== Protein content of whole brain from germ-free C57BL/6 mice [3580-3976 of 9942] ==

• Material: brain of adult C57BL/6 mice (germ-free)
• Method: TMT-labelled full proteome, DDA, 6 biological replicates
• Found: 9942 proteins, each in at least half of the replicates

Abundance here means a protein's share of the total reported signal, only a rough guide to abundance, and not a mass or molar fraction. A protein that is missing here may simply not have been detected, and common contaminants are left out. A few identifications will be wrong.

3580. Erlin1 [Q91X78] [34 ppm]
3581. Pak5 [Q8C015] [34 ppm]
3582. Ptbp1 [P17225] [34 ppm]
3583. Slc7a5 [Q9Z127] [34 ppm]
3584. Sphk2 [Q9JIA7] [34 ppm]
3585. Reps2 [Q80XA6] [34 ppm]
3586. Ache [P21836] [34 ppm]
3587. Ufc1 [Q9CR09] [34 ppm]
3588. Elp4 [Q9ER73] [34 ppm]
3589. Mcrip1 [Q3UGS4] [34 ppm]
3590. Abca5 [Q8K448] [34 ppm]
3591. Mars2 [Q499X9] [34 ppm]
3592. Dpp8 [Q80YA7] [34 ppm]
3593. Fgd4 [Q91ZT5] [34 ppm]
3594. Tomm22 [Q9CPQ3] [34 ppm]
3595. Sec61a2 [Q9JLR1] [34 ppm]
3596. Rps27l [Q6ZWY3] [33 ppm]
3597. Nrip2 [Q9JHR9] [33 ppm]
3598. Lgi2 [Q8K4Z0] [33 ppm]
3599. Tbc1d13 [Q8R3D1] [33 ppm]
3600. Vps9d1 [Q8C190] [33 ppm]
3601. Micall1 [Q8BGT6] [33 ppm]
3602. Spcs2 [Q9CYN2] [33 ppm]
3603. Ttll12 [Q3UDE2] [33 ppm]
3604. Dmwd [Q08274] [33 ppm]
3605. Rc3h2 [P0C090] [33 ppm]
3606. Sdf2 [Q9DCT5] [33 ppm]
3607. Mdga2 [P60755] [33 ppm]
3608. Pde8b [E9Q4S1] [33 ppm]
3609. Zc3h7b [F8VPP8] [33 ppm]
3610. Mad1l1 [Q9WTX8] [33 ppm]
3611. Arhgef17 [Q80U35] [33 ppm]
3612. Tamalin [Q9JJA9] [33 ppm]
3613. Opalin [Q7M750] [33 ppm]
3614. Usp19 [Q3UJD6] [33 ppm]
3615. Cherp [Q8CGZ0] [33 ppm]
3616. Slc1a6 [O35544] [33 ppm]
3617. Mcur1 [Q9CXD6] [33 ppm]
3618. Adgrb2 [Q8CGM1] [33 ppm]
3619. Epg5 [Q80TA9] [33 ppm]
3620. Anxa4 [P97429] [33 ppm]
3621. Mtx2 [O88441] [33 ppm]
3622. Cul9 [Q80TT8] [33 ppm]
3623. Atp5mg [Q9CPQ8] [33 ppm]
3624. Igfbp5 [Q07079] [33 ppm]
3625. Tbck [Q8BM85] [33 ppm]
3626. Tspan2 [Q922J6] [33 ppm]
3627. Lbr [Q3U9G9] [33 ppm]
3628. Irs2 [P81122] [33 ppm]
3629. Hdgfl3 [Q9JMG7] [33 ppm]
3630. Oxa1l [Q8BGA9] [33 ppm]
3631. Vars2 [Q3U2A8] [33 ppm]
3632. Mdp1 [Q9D967] [33 ppm]
3633. Ankrd28 [Q505D1] [33 ppm]
3634. Nup54 [Q8BTS4] [33 ppm]
3635. Arfip1 [G5E8V9] [33 ppm]
3636. Taok3 [Q8BYC6] [33 ppm]
3637. Nars2 [Q8BGV0] [33 ppm]
3638. Arap2 [Q8BZ05] [33 ppm]
3639. Ubl4a [P21126] [33 ppm]
3640. Ubac1 [Q8VDI7] [33 ppm]
3641. Ift74 [Q8BKE9] [33 ppm]
3642. Cic [Q924A2] [33 ppm]
3643. Cacng2 [O88602] [33 ppm]
3644. Ssr1 [Q9CY50] [33 ppm]
3645. Opa3 [Q505D7] [33 ppm]
3646. Wrnip1 [Q91XU0] [33 ppm]
3647. Abhd4 [Q8VD66] [33 ppm]
3648. Sfr1 [Q8BP27] [33 ppm]
3649. Ccdc127 [Q3TC33] [33 ppm]
3650. Flywch1 [Q8CI03] [33 ppm]
3651. Sra1 [Q80VJ2] [33 ppm]
3652. Efr3a [Q8BG67] [33 ppm]
3653. Rprd2 [Q6NXI6] [33 ppm]
3654. Tbl1xr1 [Q8BHJ5] [33 ppm]
3655. Saal1 [Q9D2C2] [33 ppm]
3656. Nkrf [Q8BY02] [33 ppm]
3657. Syt11 [Q9R0N3] [32 ppm]
3658. Mindy2 [Q6PDI6] [32 ppm]
3659. Vamp7 [P70280] [32 ppm]
3660. Gabra4 [Q9D6F4] [32 ppm]
3661. Nek9 [Q8K1R7] [32 ppm]
3662. Plxnd1 [Q3UH93] [32 ppm]
3663. Frmpd4 [A2AFR3] [32 ppm]
3664. Dars2 [Q8BIP0] [32 ppm]
3665. Zyg11b [Q3UFS0] [32 ppm]
3666. Abca1 [P41233] [32 ppm]
3667. Ift22 [Q9DAI2] [32 ppm]
3668. Sqor [Q9R112] [32 ppm]
3669. Tmed5 [Q9CXE7] [32 ppm]
3670. Grip2 [G3XA20] [32 ppm]
3671. Ctcf [Q61164] [32 ppm]
3672. Cog7 [Q3UM29] [32 ppm]
3673. Palm3 [A2TJV2] [32 ppm]
3674. Ltn1 [Q6A009] [32 ppm]
3675. Ppp1r3f [Q9JIG4] [32 ppm]
3676. Reep1 [Q8BGH4] [32 ppm]
3677. Mtnd4 [P03911] [32 ppm]
3678. Grid1 [Q61627] [32 ppm]
3679. Rps27 [Q6ZWU9] [32 ppm]
3680. Ankrd29 [D3YVV3] [32 ppm]
3681. Fundc2 [Q9D6K8] [32 ppm]
3682. Gpr162 [Q3UN16] [32 ppm]
3683. Prkg1 [P0C605] [32 ppm]
3684. Cpeb3 [Q7TN99] [32 ppm]
3685. Iglon5 [Q8HW98] [32 ppm]
3686. Snu13 [Q9D0T1] [32 ppm]
3687. Lmf2 [Q8C3X8] [32 ppm]
3688. Drg1 [P32233] [32 ppm]
3689. Ppp1r16b [Q8VHQ3] [32 ppm]
3690. Strip2 [Q8C9H6] [32 ppm]
3691. Ppp1r16a [Q923M0] [32 ppm]
3692. Pik3ca [P42337] [32 ppm]
3693. Serinc1 [Q9QZI8] [32 ppm]
3694. Get4 [Q9D1H7] [32 ppm]
3695. Pcp4l1 [Q6W8Q3] [32 ppm]
3696. Armcx3 [Q8BHS6] [32 ppm]
3697. Nup85 [Q8R480] [32 ppm]
3698. Lysmd1 [Q9D0E3] [32 ppm]
3699. Mrps25 [Q9D125] [32 ppm]
3700. Crkl [P47941] [32 ppm]
3701. Slc39a12 [Q5FWH7] [32 ppm]
3702. Chkb [O55229] [32 ppm]
3703. Nfia [Q02780] [32 ppm]
3704. Rdh11 [Q9QYF1] [32 ppm]
3705. Ap3s2 [Q8BSZ2] [32 ppm]
3706. Naa50 [Q6PGB6] [32 ppm]
3707. Slc12a9 [Q99MR3] [31 ppm]
3708. Pcid2 [Q8BFV2] [31 ppm]
3709. Ctps2 [P70303] [31 ppm]
3710. P4ha1 [Q60715] [31 ppm]
3711. Erbb4 [Q61527] [31 ppm]
3712. Stx17 [Q9D0I4] [31 ppm]
3713. Igf1r [Q60751] [31 ppm]
3714. Dennd5a [Q6PAL8] [31 ppm]
3715. Vav3 [Q9R0C8] [31 ppm]
3716. Ralb [Q9JIW9] [31 ppm]
3717. Slc38a1 [Q8K2P7] [31 ppm]
3718. Grm4 [Q68EF4] [31 ppm]
3719. Sh3bp1 [P55194] [31 ppm]
3720. Mrpl45 [Q9D0Q7] [31 ppm]
3721. Cpox [P36552] [31 ppm]
3722. Nsmf [Q99NF2] [31 ppm]
3723. Cyp20a1 [Q8BKE6] [31 ppm]
3724. Ash2l [Q91X20] [31 ppm]
3725. Csmd2 [V9GX34] [31 ppm]
3726. Epha7 [Q61772] [31 ppm]
3727. Kcnb1 [Q03717] [31 ppm]
3728. Nup160 [Q9Z0W3] [31 ppm]
3729. Ubr5 [Q80TP3] [31 ppm]
3730. Rgn [Q64374] [31 ppm]
3731. Cnot9 [Q9JKY0] [31 ppm]
3732. Lrrc8a [Q80WG5] [31 ppm]
3733. Srpk1 [O70551] [31 ppm]
3734. Tbc1d5 [Q80XQ2] [31 ppm]
3735. Rbm8a [Q9CWZ3] [31 ppm]
3736. Larp4b [Q6A0A2] [31 ppm]
3737. Lrrc8c [Q8R502] [31 ppm]
3738. Prrc2b [Q7TPM1] [31 ppm]
3739. Tango2 [P54797] [31 ppm]
3740. Mgrn1 [Q9D074] [31 ppm]
3741. Slc7a10 [P63115] [31 ppm]
3742. Npepl1 [Q6NSR8] [31 ppm]
3743. Npc1 [O35604] [31 ppm]
3744. Timm8b [P62077] [31 ppm]
3745. Snrpd3 [P62320] [31 ppm]
3746. Mob4 [Q6PEB6] [31 ppm]
3747. Slc24a4 [Q8CGQ8] [31 ppm]
3748. Ankle2 [Q6P1H6] [31 ppm]
3749. Igbp1 [Q61249] [31 ppm]
3750. Ccdc141 [E9Q8Q6] [31 ppm]
3751. Crot [Q9DC50] [31 ppm]
3752. Apba2 [P98084] [31 ppm]
3753. Bicd1 [Q8BR07] [31 ppm]
3754. Gcat [O88986] [31 ppm]
3755. Dao [P18894] [31 ppm]
3756. Elavl4 [Q61701] [31 ppm]
3757. Gpkow [Q56A08] [31 ppm]
3758. Macrod1 [Q922B1] [31 ppm]
3759. Sco1 [Q5SUC9] [31 ppm]
3760. Aip [O08915] [31 ppm]
3761. Gale [Q8R059] [31 ppm]
3762. Agpat4 [Q8K4X7] [31 ppm]
3763. Fam98c [E9PYD1] [31 ppm]
3764. Zwint [Q9CQU5] [31 ppm]
3765. Golga1 [Q9CW79] [31 ppm]
3766. Ppp2r5b [Q6PD28] [31 ppm]
3767. Kcna4 [Q61423] [31 ppm]
3768. Sbf2 [E9PXF8] [31 ppm]
3769. Cpne7 [Q0VE82] [31 ppm]
3770. Uhrf1bp1 [B2KF50] [31 ppm]
3771. Abraxas2 [Q3TCJ1] [31 ppm]
3772. Kmt2a [P55200] [31 ppm]
3773. Clic6 [Q8BHB9] [31 ppm]
3774. Krit1 [Q6S5J6] [30 ppm]
3775. Nes [Q6P5H2] [30 ppm]
3776. Wdr6 [Q99ME2] [30 ppm]
3777. Sorcs1 [Q9JLC4] [30 ppm]
3778. Ewsr1 [Q61545] [30 ppm]
3779. Rpa1 [Q8VEE4] [30 ppm]
3780. Myl6b [Q8CI43] [30 ppm]
3781. Gtf3c4 [Q8BMQ2] [30 ppm]
3782. Brcc3 [P46737] [30 ppm]
3783. Spred1 [Q924S8] [30 ppm]
3784. Kcnt1 [Q6ZPR4] [30 ppm]
3785. Mrpl44 [Q9CY73] [30 ppm]
3786. Lrrk2 [Q5S006] [30 ppm]
3787. Qrich1 [Q3UA37] [30 ppm]
3788. Spag1 [Q80ZX8] [30 ppm]
3789. Slc2a1 [P17809] [30 ppm]
3790. Eif3m [Q99JX4] [30 ppm]
3791. Poldip2 [Q91VA6] [30 ppm]
3792. Pkn2 [Q8BWW9] [30 ppm]
3793. Phlpp1 [Q8CHE4] [30 ppm]
3794. Nptx2 [O70340] [30 ppm]
3795. Nudcd1 [Q6PIP5] [30 ppm]
3796. Ctif [Q6PEE2] [30 ppm]
3797. Uap1 [Q91YN5] [30 ppm]
3798. Dr1 [Q91WV0] [30 ppm]
3799. Ddhd1 [Q80YA3] [30 ppm]
3800. Selenoo [Q9DBC0] [30 ppm]
3801. Mpv17l [Q99MS3] [30 ppm]
3802. Zc3h14 [Q8BJ05] [30 ppm]
3803. Nxf1 [Q99JX7] [30 ppm]
3804. Nid2 [O88322] [30 ppm]
3805. Ergic1 [Q9DC16] [30 ppm]
3806. Ddx50 [Q99MJ9] [30 ppm]
3807. Spata2 [Q8K004] [30 ppm]
3808. Tmcc3 [Q8R310] [30 ppm]
3809. Coasy [Q9DBL7] [30 ppm]
3810. Ighm [P01872] [30 ppm]
3811. Gab2 [Q9Z1S8] [30 ppm]
3812. Edil3 [O35474] [30 ppm]
3813. Rsf1 [E9PWW9] [30 ppm]
3814. Tmem201 [A2A8U2] [30 ppm]
3815. Pbrm1 [Q8BSQ9] [30 ppm]
3816. Cux1 [P53564] [30 ppm]
3817. Smyd5 [Q3TYX3] [30 ppm]
3818. Mrpl21 [Q9D1N9] [30 ppm]
3819. Eps8l2 [Q99K30] [30 ppm]
3820. Susd2 [Q9DBX3] [30 ppm]
3821. Daglb [Q91WC9] [30 ppm]
3822. Gna12 [P27600] [30 ppm]
3823. Nap1l5 [Q9JJF0] [30 ppm]
3824. Mrpl39 [Q9JKF7] [30 ppm]
3825. Rab5b [P61021] [30 ppm]
3826. Mrpl13 [Q9D1P0] [30 ppm]
3827. Myadm [O35682] [30 ppm]
3828. Gabrd [P22933] [30 ppm]
3829. Wwc1 [Q5SXA9] [30 ppm]
3830. Srsf5 [O35326] [30 ppm]
3831. Cnnm3 [Q32NY4] [30 ppm]
3832. Kctd8 [Q50H33] [30 ppm]
3833. Osgep [Q8BWU5] [30 ppm]
3834. Ift140 [E9PY46] [30 ppm]
3835. Mrps23 [Q8VE22] [30 ppm]
3836. Tmem266 [Q8BZB3] [30 ppm]
3837. Pkn1 [P70268] [30 ppm]
3838. Q3TQI7 Splicing factor C9orf78 homolog [30 ppm]
3839. Rprd1b [Q9CSU0] [30 ppm]
3840. Slc25a10 [Q9QZD8] [30 ppm]
3841. Tmem9b [Q9JJR8] [30 ppm]
3842. Skic8 [Q9ERF3] [30 ppm]
3843. Rpap3 [Q9D706] [30 ppm]
3844. Nt5c2 [Q3V1L4] [30 ppm]
3845. Mrps6 [P58064] [30 ppm]
3846. Tph2 [Q8CGV2] [30 ppm]
3847. Crebbp [P45481] [29 ppm]
3848. Setd3 [Q91WC0] [29 ppm]
3849. Hspa14 [Q99M31] [29 ppm]
3850. Sst [P60041] [29 ppm]
3851. Lclat1 [Q3UN02] [29 ppm]
3852. Cr1l [Q64735] [29 ppm]
3853. Lmbrd2 [Q8C561] [29 ppm]
3854. Coq10a [E9Q3H6] [29 ppm]
3855. Shd [O88834] [29 ppm]
3856. Plcxd3 [Q8BLJ3] [29 ppm]
3857. Eif2b1 [Q99LC8] [29 ppm]
3858. H2-L [P01897] [29 ppm]
3859. Ppp1ca [P62137] [29 ppm]
3860. Pmm2 [Q9Z2M7] [29 ppm]
3861. Ipo11 [Q8K2V6] [29 ppm]
3862. Fgb [Q8K0E8] [29 ppm]
3863. N4bp1 [Q6A037] [29 ppm]
3864. Srsf11 [E9Q6E5] [29 ppm]
3865. Q8K207 Uncharacterized protein C1orf21 homolog [29 ppm]
3866. Ubqln1 [Q8R317] [29 ppm]
3867. Psmb4 [P99026] [29 ppm]
3868. Arpc1b [Q9WV32] [29 ppm]
3869. Yars2 [Q8BYL4] [29 ppm]
3870. Washc1 [Q8VDD8] [29 ppm]
3871. Mrpl19 [Q9D338] [29 ppm]
3872. Snx13 [Q6PHS6] [29 ppm]
3873. Ptprt [Q99M80] [29 ppm]
3874. Ankhd1 [E9PUR0] [29 ppm]
3875. Acbd6 [Q9D061] [29 ppm]
3876. Elapor2 [Q3UZV7] [29 ppm]
3877. Sun1 [Q9D666] [29 ppm]
3878. Rras [P10833] [29 ppm]
3879. Mtmr12 [Q80TA6] [29 ppm]
3880. Larp4 [Q8BWW4] [29 ppm]
3881. Mrpl46 [Q9EQI8] [29 ppm]
3882. Manf [Q9CXI5] [29 ppm]
3883. Grm8 [P47743] [29 ppm]
3884. Sec63 [Q8VHE0] [29 ppm]
3885. Fbxo3 [Q9DC63] [29 ppm]
3886. Ndufa11 [Q9D8B4] [29 ppm]
3887. Preb [Q9WUQ2] [29 ppm]
3888. Ccdc50 [Q810U5] [29 ppm]
3889. Aspg [A0JNU3] [29 ppm]
3890. Trp53rka [Q5U452] [29 ppm]
3891. Gosr1 [O88630] [29 ppm]
3892. Gstt1 [Q64471] [29 ppm]
3893. Hspbp1 [Q99P31] [29 ppm]
3894. Gfm2 [Q8R2Q4] [29 ppm]
3895. Rbm22 [Q8BHS3] [29 ppm]
3896. U2af1 [Q9D883] [29 ppm]
3897. Garnl3 [Q3V0G7] [29 ppm]
3898. Tmem263 [Q9DAM7] [29 ppm]
3899. Map3k7 [Q62073] [29 ppm]
3900. Isoc2a [P85094] [29 ppm]
3901. Lrrtm2 [Q8BGA3] [29 ppm]
3902. Adcy8 [P97490] [29 ppm]
3903. Pom121 [Q8K3Z9] [29 ppm]
3904. Cuedc2 [Q9CXX9] [29 ppm]
3905. Otud4 [B2RRE7] [29 ppm]
3906. Hivep2 [Q3UHF7] [29 ppm]
3907. Eif1 [P48024] [29 ppm]
3908. Snx32 [Q80ZJ7] [29 ppm]
3909. Pdcd6 [P12815] [29 ppm]
3910. Map4k5 [Q8BPM2] [29 ppm]
3911. Nde1 [Q9CZA6] [29 ppm]
3912. Cgnl1 [Q6AW69] [29 ppm]
3913. Ugt8 [Q64676] [29 ppm]
3914. Dcaf6 [Q9DC22] [29 ppm]
3915. Sestd1 [Q80UK0] [29 ppm]
3916. Zer1 [Q80ZJ6] [29 ppm]
3917. Kras [P32883] [29 ppm]
3918. Slc7a8 [Q9QXW9] [29 ppm]
3919. Serpinh1 [P19324] [29 ppm]
3920. Slc39a7 [Q31125] [29 ppm]
3921. Zmpste24 [Q80W54] [28 ppm]
3922. Ptp4a2 [O70274] [28 ppm]
3923. Slc12a4 [Q9JIS8] [28 ppm]
3924. Mdn1 [A2ANY6] [28 ppm]
3925. Tpbg [Q9Z0L0] [28 ppm]
3926. Ca14 [Q9WVT6] [28 ppm]
3927. Pcyt1a [P49586] [28 ppm]
3928. Abtb3 [Q6GQW0] [28 ppm]
3929. Sparc [P07214] [28 ppm]
3930. Csnk1d [Q9DC28] [28 ppm]
3931. Fam114a2 [Q8VE88] [28 ppm]
3932. Fyco1 [Q8VDC1] [28 ppm]
3933. Ikbkg [O88522] [28 ppm]
3934. Fbln5 [Q9WVH9] [28 ppm]
3935. Bles03 [Q8VD62] [28 ppm]
3936. Adck1 [Q9D0L4] [28 ppm]
3937. Q9CYI0 Protein Njmu-R1 [28 ppm]
3938. Q91WE4 UPF0729 protein C18orf32 homolog [28 ppm]
3939. Cnot2 [Q8C5L3] [28 ppm]
3940. Atp6v1g1 [Q9CR51] [28 ppm]
3941. Unc79 [Q0KK59] [28 ppm]
3942. Adgrg1 [Q8K209] [28 ppm]
3943. Cpm [Q80V42] [28 ppm]
3944. Emc7 [Q9EP72] [28 ppm]
3945. Trrap [Q80YV3] [28 ppm]
3946. Ppp1cc [P63087] [28 ppm]
3947. Ncoa1 [P70365] [28 ppm]
3948. Gnpat [P98192] [28 ppm]
3949. Cep128 [Q8BI22] [28 ppm]
3950. C4b [P01029] [28 ppm]
3951. Tmco1 [Q921L3] [28 ppm]
3952. Ptprj [Q64455] [28 ppm]
3953. Ears2 [Q9CXJ1] [28 ppm]
3954. Mcee [Q9D1I5] [28 ppm]
3955. Cdkn2aip [Q8BI72] [28 ppm]
3956. Tdrd7 [Q8K1H1] [28 ppm]
3957. Iqcb1 [Q8BP00] [28 ppm]
3958. Hace1 [Q3U0D9] [28 ppm]
3959. Lrrtm1 [Q8K377] [28 ppm]
3960. Armh3 [Q6PD19] [28 ppm]
3961. Tgfbrap1 [Q3UR70] [28 ppm]
3962. Necap2 [Q9D1J1] [28 ppm]
3963. Mrpl28 [Q9D1B9] [28 ppm]
3964. Golph3 [Q9CRA5] [28 ppm]
3965. Thumpd1 [Q99J36] [28 ppm]
3966. Surf1 [P09925] [28 ppm]
3967. Gabra3 [P26049] [28 ppm]
3968. Hmgb3 [O54879] [28 ppm]
3969. Bcas2 [Q9D287] [28 ppm]
3970. Kif13b [A0A286YCV9] [28 ppm]
3971. Pard3 [Q99NH2] [28 ppm]
3972. Nlrx1 [Q3TL44] [28 ppm]
3973. Mrs2 [Q5NCE8] [28 ppm]
3974. Glra1 [Q64018] [28 ppm]
3975. Ubxn2b [Q0KL01] [28 ppm]
3976. Chga [P26339] [28 ppm]